Cox18 – Cytochrome c oxidase assembly protein COX18, mitochondrial, Mus musculus

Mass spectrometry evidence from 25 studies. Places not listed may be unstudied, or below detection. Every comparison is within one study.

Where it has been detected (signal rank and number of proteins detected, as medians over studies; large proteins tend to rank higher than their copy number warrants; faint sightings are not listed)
* cardiomyocytes; #2500 of 5500 (1 study)
* oocytes; #3200 of 4700 (2 studies, 2300 to 4000)
* brown adipose tissue; #3700 of 6000 (4 studies, 1300 to 4100)
* stomach; #4000 of 7100 (1 study)
* bEnd.3 cells; #3600 of 5600 (1 study)
* large intestine; #4200 of 7300 (1 study)
* prefrontal cortex; #3500 of 5100 (1 study)
* liver; #4400 of 7400 (4 studies, 2600 to 5200)
* striatum; #4800 of 8800 (1 study)
* kidney tubules; #4200 of 6600 (1 study)
* kidney; #4000 of 5900 (1 study)
* adipose tissue; #4400 of 6500 (1 study)
* NIH-3T3 cells; #4600 of 6800 (1 study)
* brain; #5300 of 8400 (2 studies, 4200 to 6400)
* subcutaneous adipose tissue; #5900 of 8700 (1 study)
* visceral adipose tissue; #6000 of 8700 (1 study)

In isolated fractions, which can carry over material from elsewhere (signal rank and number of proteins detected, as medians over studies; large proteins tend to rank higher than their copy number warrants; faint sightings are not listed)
* brown adipocytes, mitochondria; #500 of 3200 (1 study)

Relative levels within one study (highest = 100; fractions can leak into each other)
* fractions of 4T1 cells: motile vesicles 100, blebbisomes 86, 2800 g pellet 28, large extracellular vesicles 6

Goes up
* Compound 27 Elovl1 inhibitor (7 days) vs vehicle, in membrane fraction of bone marrow cells from INR leukemic mice co-cultured with bone marrow endothelial cells: 1.7× (n=3)
* FOXK1 overexpression vs empty vector, both activated with CD3/CD28 for 24 h, in primary CD4+ T cells from mice transduced with a Foxk1 vector vs primary CD4+ T cells from mice transduced with an empty vector: 1.7× (n=4)
* CD3/CD28 activation for 48 h vs non-stimulated, empty vector, in primary CD4+ T cells from mice transduced with an empty vector: 2.4× (n=4)
* 2i + LIF medium vs serum + LIF medium, in 46C mouse embryonic stem cells: 1.5× (n=2)
* IMT vs vehicle, both on a high-fat diet, in liver tissue of adult male C57BL/6N mice on a high-fat diet: 2.8× (n=3)
* IMT vs vehicle, both on a chow diet, in ultrapure mitochondria isolated from liver of adult male C57BL/6N mice on a chow diet: 2.3× (n=3)
* IMT vs vehicle, both on a high-fat diet, in ultrapure mitochondria isolated from liver of adult male C57BL/6N mice on a high-fat diet: 2.4× (n=3)

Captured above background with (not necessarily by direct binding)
* microcystin-LR beads vs empty beads, double knockout cells, in microcystin-LR bead pull-downs from mouse embryonic fibroblasts: 2.4× (n=3)

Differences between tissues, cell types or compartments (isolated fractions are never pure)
* MoVes vs large EVs, in extracellular vesicles from mouse 4T1 breast cancer cells: 13× higher (n=3)